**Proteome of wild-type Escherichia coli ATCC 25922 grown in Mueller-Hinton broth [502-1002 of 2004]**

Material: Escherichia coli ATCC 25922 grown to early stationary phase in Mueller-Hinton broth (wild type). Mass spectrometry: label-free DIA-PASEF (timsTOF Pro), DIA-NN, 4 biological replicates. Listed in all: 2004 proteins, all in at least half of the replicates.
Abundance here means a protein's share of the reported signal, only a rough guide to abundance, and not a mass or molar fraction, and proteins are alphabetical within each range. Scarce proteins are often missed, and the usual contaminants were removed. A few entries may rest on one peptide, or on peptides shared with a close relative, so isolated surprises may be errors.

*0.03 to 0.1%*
AMP nucleosidase (amn); Cyclic di-GMP-binding protein (bcsB); Quinone reductase (chrR); Transcriptional regulatory protein CpxR (cpxR); Beta sliding clamp (dnaN); Signal recognition particle protein (ffh); Flavodoxin 1 (fldA); HTH-type transcriptional regulator GalS (galS); Glutathione S-transferase GstA (gstA); Arabinose 5-phosphate isomerase GutQ (gutQ); Uroporphyrinogen decarboxylase (hemE); Modulator of FtsH protease HflC (hflC); Isoleucine--tRNA ligase (ileS); Prophage integrase IntZ (intZ); Osmotically-inducible putative lipoprotein OsmE (osmE); Phage shock protein A (pspA).
Protease 3 (ptrA); Ribosomal RNA large subunit methyltransferase I (rlmI); Protein-export protein SecB (secB); Uncharacterized protein StfP (stfP); DNA-binding protein StpA (stpA); L-cystine transporter TcyP (tcyP); Uronate isomerase (uxaC); D-xylonate dehydratase YagF (yagF); Inner membrane protein YagU (yagU); Uncharacterized protein YbiB (ybiB); Putative acid--amine ligase YgiC (ygiC); Zinc chaperone YjiA (yjiA).

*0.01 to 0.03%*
Aconitate hydratase A (acnA); Multidrug efflux pump subunit AcrB (acrB); Adenosine deaminase (add); Glucose-1-phosphatase (agp); Glutamate-pyruvate aminotransferase AlaA (alaA); Lactaldehyde dehydrogenase (aldA); N-acetylmuramoyl-L-alanine amidase AmiD (amiD); FAD:protein FMN transferase (apbE).
Class B acid phosphatase (aphA); 3-phosphoshikimate 1-carboxyvinyltransferase (aroA); 3-dehydroquinate synthase (aroB); Chorismate synthase (aroC); Phospho-2-dehydro-3-deoxyheptonate aldolase, Phe-sensitive (aroG); Protein AsmA (asmA); ATP synthase subunit a (atpB); Beta-barrel assembly-enhancing protease (bepA).
Betaine aldehyde dehydrogenase (betB); 6-phospho-beta-glucosidase BglA (bglA); 6-phospho-beta-glucosidase BglB (bglB); ATP-dependent dethiobiotin synthetase BioD 2 (bioD2); Vitamin B12 transporter BtuB (btuB); Corrinoid adenosyltransferase (btuR); Carnitinyl-CoA dehydratase (caiD); Carbonic anhydrase 2 (can).
Carbamoyl phosphate synthase small chain (carA); PTS system N,N'-diacetylchitobiose-specific EIIA component (chbA); Chemotaxis protein CheW (cheW); Chemotaxis protein CheY (cheY); ATP-dependent Clp protease ATP-binding subunit ClpX (clpX); Cytidylate kinase (cmk); Coenzyme A biosynthesis bifunctional protein CoaBC (coaBC); Phosphopantetheine adenylyltransferase (coaD).
Cytosine deaminase (codA); Magnesium and cobalt efflux protein CorC (corC); 3',5'-cyclic adenosine monophosphate phosphodiesterase CpdA (cpdA); 2',3'-cyclic-nucleotide 2'-phosphodiesterase/3'-nucleotidase (cpdB); Sigma factor-binding protein Crl (crl); Cold shock-like protein CspD (cspD); HTH-type transcriptional repressor CsqR (csqR); PF03932 family protein CutC (cutC).
D-serine/D-alanine/glycine transporter (cycA); Glutathione/L-cysteine transport system ATP-binding/permease protein CydC (cydC); Glutathione/L-cysteine transport system ATP-binding/permease protein CydD (cydD); Cytochrome bo(3) ubiquinol oxidase subunit 1 (cyoB); HTH-type transcriptional regulator CysB (cysB); Sulfate adenylyltransferase subunit 2 (cysD); Serine acetyltransferase (cysE); Phosphoadenosine 5'-phosphosulfate reductase (cysH).
Sulfite reductase [NADPH] hemoprotein beta-component (cysI); Sulfite reductase [NADPH] flavoprotein alpha-component (cysJ); Sulfate adenylyltransferase subunit 1 (cysN); Thiosulfate-binding protein (cysP); HTH-type transcriptional repressor CytR (cytR); Alanine racemase, catabolic (dadX); 4-hydroxy-tetrahydrodipicolinate reductase (dapB); Dual-action ribosomal maturation protein DarP (darP).
C4-dicarboxylic acid transporter DauA (dauA); Anaerobic C4-dicarboxylate transporter DcuB (dcuB); Transcriptional regulatory protein DcuR (dcuR); D-cysteine desulfhydrase (dcyD); Peptide deformylase (def); Periplasmic serine endoprotease DegP (degP); Periplasmic pH-dependent serine endoprotease DegQ (degQ); Serine endoprotease DegS (degS).
Thymidine phosphorylase (deoA); Phosphopentomutase (deoB); PEP-dependent dihydroxyacetone kinase, ADP-binding subunit DhaL (dhaL); DnaA initiator-associating protein DiaA (diaA); Co-chaperone protein DjlA (djlA); Methylglyoxal reductase DkgA (dkgA); Dimethyl sulfoxide reductase DmsA (dmsA); Anaerobic dimethyl sulfoxide reductase chain C (dmsC/ynfH).
Chaperone protein DnaJ (dnaJ); Thiol:disulfide interchange protein DsbC (dsbC); D-serine dehydratase (dsdA); D-aminoacyl-tRNA deacylase (dtd); Deoxyuridine 5'-triphosphate nucleotidohydrolase (dut); Protein ElaA (elaA); Probable GTP-binding protein EngB (engB); 2,3-dihydro-2,3-dihydroxybenzoate dehydrogenase (entA).
Enterobactin synthase component B (entB); Murein hydrolase activator EnvC (envC); Phosphoethanolamine transferase EptC (eptC); Iron-sulfur cluster insertion protein ErpA (erpA); DNA-binding transcriptional activator EvgA (evgA); Biopolymer transport protein ExbB (exbB); Exu regulon transcriptional regulator (exuR); Fructose-bisphosphate aldolase class 1 (fbaB).
Protein FdhE (fdhE); Formate dehydrogenase H (fdhF); Formate dehydrogenase, nitrate-inducible, major subunit (fdnG); 2Fe-2S ferredoxin (fdx); Iron(III) enterobactin esterase (fes); DNA-binding protein Fis (fis); Antigen 43 (flu); Methionyl-tRNA formyltransferase (fmt).
Formate channel FocA (focA); Dihydrofolate reductase (folA); Dihydropteroate synthase (folP); Flavodoxin/ferredoxin--NADP reductase (fpr); S-(hydroxymethyl)glutathione dehydrogenase (frmA); Esterase FrsA (frsA); Multiphosphoryl transfer protein (fruB); 1-phosphofructokinase (fruK).
Putative frv operon regulatory protein (frvR); Cell division protein FtsA (ftsA); Cell division protein FtsN (ftsN); Cell division protein FtsP (ftsP); Signal recognition particle receptor FtsY (ftsY); L-fucose mutarotase (fucU); Fumarate hydratase class I, anaerobic (fumB); Fumarate hydratase class II (fumC).
Ferric uptake regulation protein (fur); Glutamate decarboxylase beta (gadB); Galactose-proton symporter (galP); 5-keto-4-deoxy-D-glucarate aldolase (garL); D-tagatose-1,6-bisphosphate aldolase subunit GatZ (gatZ); NADP-specific glutamate dehydrogenase (gdhA); Glycolate oxidase subunit GlcD (glcD); Glycogen synthase (glgA).
Glycogen phosphorylase (glgP); Glucokinase (glk); DNA-binding transcriptional regulator NtrC (glnG); Nitrogen regulatory protein GlnK (glnK); Glutamine transport ATP-binding protein GlnQ (glnQ); Lactoylglutathione lyase (gloA); Glycerophosphodiester phosphodiesterase, periplasmic (glpQ); Fructose-1,6-bisphosphatase 1 class 2 (glpX).
Glutamate/aspartate import permease protein GltJ (gltJ); Guanylate kinase (gmk); HTH-type transcriptional regulator GntR (gntR); L-glyceraldehyde 3-phosphate reductase (gpr); Glycerol-3-phosphate dehydrogenase [NAD(P)+] (gpsA); Glutaredoxin 2 (grxB); Glutaredoxin 3 (grxC); Glutamate--cysteine ligase (gshA).
Bifunctional glutathionylspermidine synthetase/amidase (gss); Glucarate dehydratase (gudD); Hydroxycarboxylate dehydrogenase B (hcxB); 7alpha-hydroxysteroid dehydrogenase (hdhA); Delta-aminolevulinic acid dehydratase (hemB); Protein HemX (hemX); Modulator of FtsH protease HflK (hflK); Serine/threonine-protein kinase toxin HipA (hipA).
1-(5-phosphoribosyl)-5-[(5-phosphoribosylamino)methylideneamino] imidazole-4-carboxamide isomerase (hisA); Histidine biosynthesis bifunctional protein HisB (hisB); Histidinol-phosphate aminotransferase (hisC); Histidine-binding periplasmic protein (hisJ); Bifunctional protein HldE (hldE); Hypoxanthine phosphoribosyltransferase (hpt); 33 kDa chaperonin (hslO); Heat shock protein HspQ (hspQ).
Hexitol phosphatase B (hxpB); Hydrogenase-2 large chain (hybC); Hydrogenase 2 maturation protease (hybD); Hydrogenase-2 small chain (hybO); Formate hydrogenlyase subunit 2 (hycB); Formate hydrogenlyase subunit 5 (hycE); Electron transport protein HydN (hydN); Hydrogenase maturation factor HypB (hypB).
Carbamoyl dehydratase HypE (hypE); Acid stress protein IbaG (ibaG); Dihydroxy-acid dehydratase (ilvD); Translation initiation factor IF-1 (infA); Prophage integrase IntF (intF); Anti-adapter protein IraP (iraP); Iron-binding protein IscA (iscA); Octaprenyl diphosphate synthase (ispB).
4-hydroxy-3-methylbut-2-en-1-yl diphosphate synthase (flavodoxin) (ispG); 4-hydroxy-3-methylbut-2-enyl diphosphate reductase (ispH); Voltage-gated potassium channel Kch (kch); HTH-type transcriptional regulator KdgR (kdgR); Potassium-transporting ATPase potassium-binding subunit (kdpA); Potassium-transporting ATPase KdpC subunit (kdpC); Arabinose 5-phosphate isomerase KdsD (kdsD); Lactose permease (lacY).
Elongation factor 4 (lepA); Signal peptidase I (lepB); DNA ligase (ligA); Outer-membrane lipoprotein LolB (lolB); Lipoate-protein ligase A (lplA); Penicillin-binding protein activator LpoA (lpoA); Lipopolysaccharide export system ATP-binding protein LptB (lptB); LPS-assembly protein LptD (lptD).
LPS-assembly lipoprotein LptE (lptE); Lipid-A-disaccharide synthase (lpxB); Low specificity L-threonine aldolase (ltaE); Maltose/maltodextrin transport system permease protein MalF (malF); 4-alpha-glucanotransferase (malQ); Mannose-6-phosphate isomerase (manA); Macrodomain Ori protein (maoP); Methionine aminopeptidase (map).
Glucans biosynthesis protein G (mdoG); Alpha-galactosidase (melA); 1,4-dihydroxy-2-naphthoyl-CoA synthase (menB); Isochorismate synthase MenF (menF); Methionine--tRNA ligase (metG); Methionine synthase (metH); Bifunctional aspartokinase/homoserine dehydrogenase 2 (metL); Transcription-repair-coupling factor (mfd).
Galactose/methyl galactoside import ATP-binding protein MglA (mglA); Septum site-determining protein MinC (minC); Protein MioC (mioC); Intermembrane phospholipid transport system lipoprotein MlaA (mlaA); Intermembrane phospholipid transport system binding protein MlaB (mlaB); Intermembrane phospholipid transport system binding protein MlaD (mlaD); tRNA-specific 2-thiouridylase MnmA (mnmA); tRNA modification GTPase MnmE (mnmE).
tRNA uridine 5-carboxymethylaminomethyl modification enzyme MnmG (mnmG); Cyclic pyranopterin monophosphate synthase (moaC); Molybdopterin synthase catalytic subunit (moaE); Molybdate-binding protein ModA (modA); Molybdopterin molybdenumtransferase (moeA); Molybdopterin adenylyltransferase (mog); Transcriptional regulator MraZ (mraZ); Penicillin-binding protein 1B (mrcB).
Iron-sulfur cluster carrier protein (mrp); ATP-dependent lipid A-core flippase (msbA); Miniconductance mechanosensitive channel MscM (mscM); PTS system mannitol-specific EIICBA component (mtlA); Mannitol-1-phosphate 5-dehydrogenase (mtlD); G/U mismatch-specific DNA glycosylase (mug); Chromosome partition protein MukE (mukE); Chromosome partition protein MukF (mukF).
UDP-N-acetylmuramate--L-alanine ligase (murC); UDP-N-acetylmuramoylalanine--D-glutamate ligase (murD); UDP-N-acetylmuramoyl-tripeptide--D-alanyl-D-alanine ligase (murF); UDP-N-acetylglucosamine--N-acetylmuramyl-(pentapeptide) pyrophosphoryl-undecaprenol N-acetylglucosamine transferase (murG); Glutamate racemase (murI); DNA mismatch repair protein MutS (mutS); NH(3)-dependent NAD(+) synthetase (nadE); Glucosamine-6-phosphate deaminase (nagB).
Ribonucleotide monophosphatase NagD (nagD); PTS system N-acetylglucosamine-specific EIICBA component (nagE); Putative N-acetylmannosamine-6-phosphate 2-epimerase (nanE); Nitrate/nitrite response regulator protein NarL (narL); Type II NADH:quinone oxidoreductase (ndh); Oxygen-insensitive NADPH nitroreductase (nfsA); Lipoprotein 28 (nlpA); Murein hydrolase activator NlpD (nlpD).
Lipoprotein NlpI (nlpI); Transcriptional repressor NrdR (nrdR); HTH-type transcriptional repressor NsrR (nsrR); NADH-quinone oxidoreductase subunit H (nuoH); Nucleoside permease NupC (nupC); GTPase ObgE/CgtA (obgE); Outer membrane protein W (ompW); Oligopeptide transport ATP-binding protein OppF (oppF).
Oligoribonuclease (orn); DNA-binding transcriptional dual regulator OxyR (oxyR); 3-methyl-2-oxobutanoate hydroxymethyltransferase (panB); Aspartate 1-decarboxylase (panD); DNA topoisomerase 4 subunit A (parC); Poly(A) polymerase I (pcnB); Probable cyclic di-GMP phosphodiesterase PdeC (pdeC); Cyclic di-GMP phosphodiesterase PdeF (pdeF).
Erythronate-4-phosphate dehydrogenase (pdxB); Pyridoxine 4-dehydrogenase (pdxI); Pyridoxine 5'-phosphate synthase (pdxJ); Pyridoxine/pyridoxal/pyridoxamine kinase (pdxK); Pyridoxal kinase PdxY (pdxY); Cytosol aminopeptidase (pepA); Xaa-Pro aminopeptidase (pepP); Xaa-Pro dipeptidase (pepQ).
ATP-dependent 6-phosphofructokinase isozyme 2 (pfkB); Pyruvate formate-lyase 1-activating enzyme (pflA); 6-phosphogluconolactonase (pgl); Bifunctional chorismate mutase/prephenate dehydratase (pheA); Transcriptional regulatory protein PhoP (phoP); Phosphate-specific transport system accessory protein PhoU (phoU); Low-affinity inorganic phosphate transporter PitA (pitA); Glycerol-3-phosphate acyltransferase (plsB).
Metalloprotease PmbA (pmbA); NAD(P) transhydrogenase subunit alpha (pntA); DNA polymerase I (polA); Spermidine/putrescine-binding periplasmic protein (potD); Inorganic pyrophosphatase (ppa); Peptidyl-prolyl cis-trans isomerase B (ppiB); Polyphosphate kinase (ppk); Pyrimidine/purine nucleotide 5'-monophosphate nucleosidase (ppnN).
Phosphoenolpyruvate synthase regulatory protein (ppsR); Tail-specific protease (prc); Peptide chain release factor RF1 (prfA); Peptide chain release factor RF2 (prfB); Probable phosphoribulokinase (prkB); Ribosomal protein uL3 glutamine methyltransferase (prmB); Glutamate 5-kinase (proB); RNA chaperone ProQ (proQ).
Peptidyl-tRNA hydrolase (pth); Nitrogen regulatory protein (ptsN); Phosphoribosylamine--glycine ligase (purD); N5-carboxyaminoimidazole ribonucleotide mutase (purE); Amidophosphoribosyltransferase (purF); Sodium/proline symporter (putP); Dihydroorotate dehydrogenase (quinone) (pyrD); Orotate phosphoribosyltransferase (pyrE).
Quinone oxidoreductase 1 (qorA); RNA polymerase-associated protein RapA (rapA); RNase adapter protein RapZ (rapZ); 30S ribosome-binding factor (rbfA); Transcriptional regulatory protein RcsB (rcsB); Recombination-associated protein RdgC (rdgC); GTP pyrophosphokinase (relA); ATP-dependent RNA helicase RhlB (rhlB).
GTP cyclohydrolase-2 (ribA); Riboflavin biosynthesis protein RibD (ribD); Bifunctional riboflavin kinase/FMN adenylyltransferase (ribF); Pyrimidine-specific ribonucleoside hydrolase RihA (rihA); Non-specific ribonucleoside hydrolase RihC (rihC); Ribosome maturation factor RimM (rimM); 23S rRNA (guanosine-2'-O-)-methyltransferase RlmB (rlmB); Ribosomal RNA large subunit methyltransferase G (rlmG).
Ribosomal RNA large subunit methyltransferase K/L (rlmL); Ribosomal large subunit pseudouridine synthase C (rluC); Ribosomal large subunit pseudouridine synthase D (rluD); Ribosomal large subunit pseudouridine synthase E (rluE); Ribonuclease 3 (rnc); Ribonuclease R (rnr); Ribosomal protein uL16 3-hydroxylase (roxA); Ribulose-phosphate 3-epimerase (rpe).
Large ribosomal subunit protein bL32 (rpmF); DNA-directed RNA polymerase subunit omega (rpoZ); Small ribosomal subunit protein bS16 (rpsP); Regulator of ribonuclease activity B (rraB); Regulator of sigma D (rsd); Sigma-E factor regulatory protein RseB (rseB); Ribosomal silencing factor RsfS (rsfS); Ribosomal RNA small subunit methyltransferase A (rsmA).
Ribosomal RNA small subunit methyltransferase C (rsmC); Ribosomal RNA small subunit methyltransferase D (rsmD); Ribosomal RNA small subunit methyltransferase E (rsmE); Ribosomal RNA small subunit methyltransferase H (rsmH); Ribosomal small subunit pseudouridine synthase A (rsuA); Ion-translocating oxidoreductase complex subunit C (rsxC); Holliday junction branch migration complex subunit RuvA (ruvA); Succinate semialdehyde dehydrogenase [NAD(P)+] Sad (sad).
Exodeoxyribonuclease I (sbcB); L-serine dehydratase 1 (sdaA); Serine transporter SdaC (sdaC); FAD assembly factor SdhE (sdhE); Protein translocase subunit SecF (secF); Protein translocase subunit SecY (secY); D-3-phosphoglycerate dehydrogenase (serA); Soluble lytic murein transglycosylase (slt).
Transcriptional regulator SlyA (slyA); Outer membrane lipoprotein SlyB (slyB); Protein SlyX (slyX); SsrA-binding protein (smpB); Superoxide dismutase [Mn] (sodA); Spermidine N(1)-acetyltransferase (speG); Stringent starvation protein B (sspB); Nus factor SuhB (suhB).
Chaperone SurA (surA); Protein Sxy (sxy); Translocation and assembly module subunit TamB (tamB); Methyl-accepting chemotaxis protein II (tar); Protein tas (tas); L-cystine-binding protein TcyJ (tcyJ); Propionate kinase (tdcD); L-serine dehydratase TdcG (tdcG).
Tellurite methyltransferase (tehB); Queuine tRNA-ribosyltransferase (tgt); Phosphomethylpyrimidine synthase (thiC); Thiamine-phosphate synthase (thiE); Thiamine-monophosphate kinase (thiL); Homoserine kinase (thrB); Thymidylate synthase (thyA); Metalloprotease TldD (tldD).
DNA topoisomerase 1 (topA); Trimethylamine-N-oxide reductase 1 (torA); Trehalose-6-phosphate hydrolase (treC); Trk system potassium uptake protein TrkA (trkA); tRNA/tmRNA (uracil-C(5))-methyltransferase (trmA); tRNA (guanine-N(1)-)-methyltransferase (trmD); tRNA (cytidine/uridine-2'-O-)-methyltransferase TrmJ (trmJ); Tryptophan synthase beta chain (trpB).
Tryptophan biosynthesis protein TrpCF (trpC); Bifunctional protein TrpGD (trpGD); Tryptophan--tRNA ligase (trpS); tRNA pseudouridine synthase D (truD); tRNA threonylcarbamoyladenosine biosynthesis protein TsaB (tsaB); tRNA N6-adenosine threonylcarbamoyltransferase (tsaD); tRNA-cytidine(32) 2-sulfurtransferase (ttcA); Chorismate pyruvate-lyase (ubiC).
3-octaprenyl-4-hydroxybenzoate carboxy-lyase (ubiD); Uridine kinase (udk); Beta-glucuronidase (uidA); 3-keto-L-gulonate-6-phosphate decarboxylase UlaD (ulaD); Uracil-DNA glycosylase (ung); UvrABC system protein B (uvrB); Altronate dehydratase (uxaA); Mannonate dehydratase (uxuA).
D-mannonate oxidoreductase (uxuB); Valine--tRNA ligase (valS); dTDP-4-amino-4,6-dideoxygalactose transaminase (wecE); Chain length determinant protein (wzzB); Putative xanthine dehydrogenase molybdenum-binding subunit XdhA (xdhA); Exodeoxyribonuclease III (xthA); D-xylose-binding periplasmic protein (xylF); DNA-binding and peroxide stress resistance protein YaaA (yaaA).
Uncharacterized ABC transporter ATP-binding protein YadG (yadG); UPF0325 protein YaeH (yaeH); Uncharacterized protein YahJ (yahJ); Protein/nucleic acid deglycase 3 (yajL); Cys-tRNA(Pro)/Cys-tRNA(Cys) deacylase YbaK (ybaK); UPF0250 protein YbeD (ybeD); PhoH-like protein (ybeZ); Acyl-CoA thioester hydrolase YbgC (ybgC).
Pyridoxal phosphate phosphatase YbhA (ybhA); Putative acyl-CoA thioester hydrolase YbhC (ybhC); UPF0194 membrane protein YbhG (ybhG); Inner membrane protein YbhL (ybhL); Uncharacterized lipoprotein YbjP (ybjP); Uncharacterized protein YbjX (ybjX); Ribosomal protein S12 methylthiotransferase accessory factor YcaO (ycaO); UPF0434 protein YcaR (ycaR).
Probable phosphatase YcdX (ycdX); Uncharacterized metal-dependent hydrolase YcfH (ycfH); Oxaloacetate tautomerase YcgM (ycgM); Protein YchN (ychN); Acyl-CoA thioester hydrolase YciA (yciA); UPF0283 membrane protein YcjF (ycjF); L-Ala-D/L-Glu epimerase (ycjG); Probable pyruvate-flavodoxin oxidoreductase (ydbK).
Uncharacterized protein YdcY (ydcY); Uncharacterized HTH-type transcriptional regulator YddM (yddM); Protein YdgA (ydgA); Uncharacterized oxidoreductase YdgJ (ydgJ); Oxidoreductase YdhF (ydhF); Uncharacterized protein YdiH (ydiH); Probable acyl-CoA dehydrogenase YdiO (ydiO); Uncharacterized HTH-type transcriptional regulator YdjF (ydjF).
Uncharacterized lipoprotein YeaY (yeaY); Uncharacterized protein YecA (yecA); Uncharacterized protein YecF (yecF); Probable transcriptional regulatory protein YeeN (yeeN); Nucleoid-associated protein YejK (yejK); Uncharacterized Nudix hydrolase YfcD (yfcD); Phosphodiesterase YfcE (yfcE); Dye-decolorizing peroxidase YfeX (yfeX).
Ancillary SecYEG translocon subunit (yfgM); Thiosulfate sulfurtransferase YgaP (ygaP); tRNA-modifying protein YgfZ (ygfZ); Uncharacterized protein YggN (yggN); Pyridoxal phosphate homeostasis protein (yggS); UPF0441 protein YgiB (ygiB); Uncharacterized protein YgiM (ygiM); Uncharacterized oxidoreductase YgjR (ygjR).
RNA-binding protein YhbY (yhbY); Uncharacterized protein YheO (yheO); Protein YhgF (yhgF); Uncharacterized protein YhhM (yhhM); Probable lipoprotein YiaD (yiaD); Uncharacterized protein YibN (yibN); Endoribonuclease YicC (yicC); AsmA family protein YicH (yicH).
Sugar phosphatase YidA (yidA); Membrane protein insertase YidC (yidC); Pyridoxal phosphate phosphatase YigL (yigL); Protein YihD (yihD); Uncharacterized protein YihM (yihM); Uncharacterized transcriptional regulator YjhU (yjhU); Uncharacterized protein YkgG (ykgG); O-acetyl-ADP-ribose deacetylase (ymdB).
Probable dimethyl sulfoxide reductase chain YnfF (ynfF); Thiosulfate sulfurtransferase YnjE (ynjE); Uncharacterized protein YpfJ (ypfJ); Putative pre-16S rRNA nuclease (yqgF); NADPH-dependent aldehyde reductase YqhD (yqhD); Uncharacterized protein YqjD (yqjD); Galactofuranose-binding protein YtfQ (ytfQ); Cell division protein ZapA (zapA).
Zinc uptake regulation protein (zur).